Title: Pseudomonas putida Uncharacterized protein (PP_5643)

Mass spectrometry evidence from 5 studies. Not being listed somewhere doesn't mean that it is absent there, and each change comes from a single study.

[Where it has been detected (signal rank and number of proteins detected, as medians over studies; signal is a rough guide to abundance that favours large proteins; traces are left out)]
cultured cells  rank 1200 of 2600 (5 studies, 710 to 1400)

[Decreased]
Pseudomonas putida KT2440 CRISPRi strains engineered for isoprenol production | CRISPRi PP_0751+PP_4191 vs control strain | 1.9-fold (n=3)
Pseudomonas putida KT2440 cells in early exponential growth | 30 mM NaF vs no NaF in PP_3125 deletion | 1.8-fold (n=3)
Pseudomonas putida KT2440 cells in early exponential growth | 0.2 mM NaF vs no NaF in crcB deletion | 1.7-fold (n=3)
rhamnolipid-producing Pseudomonas putida JAG1 (KT2440 derivative) cells grown in M9 mineral medium | acetate vs glucose as sole carbon source | 1.7-fold (n=5)